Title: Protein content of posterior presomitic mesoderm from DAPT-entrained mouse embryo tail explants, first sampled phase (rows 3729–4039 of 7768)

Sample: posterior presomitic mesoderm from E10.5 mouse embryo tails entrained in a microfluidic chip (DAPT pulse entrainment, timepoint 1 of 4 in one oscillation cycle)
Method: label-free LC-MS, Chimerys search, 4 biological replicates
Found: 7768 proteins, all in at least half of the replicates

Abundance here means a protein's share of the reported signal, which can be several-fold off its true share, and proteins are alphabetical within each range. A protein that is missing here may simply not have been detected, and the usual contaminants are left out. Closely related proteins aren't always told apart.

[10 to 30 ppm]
1700037H04Rik
9530068E07Rik
Abhd12
Acot1
Acot13
Acsl1
Adgra3
Agap3
Aldh3a2
Alkbh6
Ammecr1l
Angel2
Ap3s1
Apmap
Appl2
Arhgap12
Arid4b
Arl14ep
Armcx4
Arpc5l
Ascc1
Aspm
Ate1
Atp5mk
Atp6v1f
Atpaf1
Aurka
B3galt6
Blvrb
Brd8
Bri3bp
Brms1l
C1d
Cacna2d1
Carhsp1
Casp2
Ccdc137
Ccs
Cdc42ep4
Cdk12
Cdkn1c
Cecr2
Cert1
Cetn2
Cetn3
Chmp2a
Chmp2b
Cirbp
Clk1
Clp1
Clptm1
Clspn
Cnot7
Coro1a
Coro6
Crat
Creb1
Creld1
Crip2
Cript
Cwf19l1
D8Ertd738e
Dach1
Daxx
Dbr1
Dctd
Dctn5
Dctn6
Ddx31
Dhcr24
Dhx57
Dlgap4
Dnajb6
Dpm1
Drap1
Dsg2
Echdc1
Edem3
Egln1
Eif2d
Eif4enif1
Eipr1
Elf2
Endod1
Engase
Epn1
Eral1
Ercc4
Eri1
Esyt2
Exoc3
Fadd
Fam98a
Fastkd5
Fbxl18
Fcf1
Fcsk
Fgf8
Flrt3
Fndc3a
Fndc3c1
Frmd8
Fzd2
gag
Gatd1
Gba1
Gemin4
Gga1
Ggps1
Glb1
Gm14399
Gm20498
Gng5
Gnpnat1
Gpc6
Gpn1
Gpt2
Gpx8
Grpel2
Gtse1
Heph
Hint2
Hira
Hoxb13
Hspa4l
Htra2
Ift74
Ing4
Ints12
Ints14
Ints2
Irf2bpl
Isg20l2
Itpr1
Kat14
Kbtbd11
Kctd1
Kctd10
Kctd9
Lamtor1
Lars2
Lemd3
Limk2
Lrch2
Lrrc58
Lrrfip2
Lsm14b
Mafg
Man2b1
Map3k20
Mapk7
Mbtd1
Mcl1
Mcu
Med4
Men1
Mipep
Mllt3
Mmtag2
Morf4l2
Mpi
Mrpl18
Mrpl19
Mrpl32
Mrpl40
Mrpl48
Mrps11
Mtmr9
Myl9
Myo18a
Naaa
Nabp2
Nav1
Ndrg2
Ndufa11
Ndufaf1
Nectin2
Nedd1
Nenf
Ngfr
Nme3
Nom1
Nt5c3a
Ostc
Pakap
Pam16
Pan2
Pank4
Paxip1
Pbx2
Pcyt2
Pdk1
Pdp2
Phlda3
Phrf1
Pik3c3
Pip4k2c
Plekha1
Pltp
Polr1g
Polr2f
Polr3f
Ppic
Ppp1r13l
Ppp1r21
Ppp1r9b
Ppp4r3b
Ppp6r1
Preb
Prkag1
Prkd3
Prr12
Prxl2b
Ptpn13
Pura
Q3TMV8 – DCN1-like protein
Q61782 – Type I epidermal keratin mRNA, 3'end
Q91V76 – Ester hydrolase C11orf54 homolog
Qprt
Rab5a
Rad51
Rad54l2
Raf1
Ranbp10
Raph1
Rbl1
Rbms1
Rbpms
Recql5
Rmdn3
Rmi2
Rmnd5a
Rnf126
Rnf13
Rnf31
Rpf1
Rpl37
Rpp25l
Rwdd4
Scaf4
Sdhd
Senp1
Sepsecs
Setd7
Shoc2
Shroom2
Shtn1
Skp2
Slain2
Slbp
Slc35a4
Smarcd3
Snupn
Snx18
Sord
Sos1
Sp3
Sparc
Spcs3
Srfbp1
Stat3
Strip1
Taf6l
Taf7
Tanc1
Tbk1
Tcf3
Tead1
Telo2
Tf
Tjap1
Tle5
Tmem201
Tmem87a
Tmsb10
Tollip
Trappc12
Trappc4
Trim56
Triobp
Trip4
Tsc22d2
Tspan6
Tsr3
Tssc4
Ttc9c
Tubb4a
Tulp3
Tut7
Ubn2
Ubp1
Unc119b
Usf2
Usp3
Vamp3
Vipas39
Wbp4
Wdr73
Wdr89
Wwp2
Yipf5
Zfp41
Zkscan1
Znf143
Znf146
Znf280c
Znf280d
Znf787
Zng1
Zswim8
Zyg11b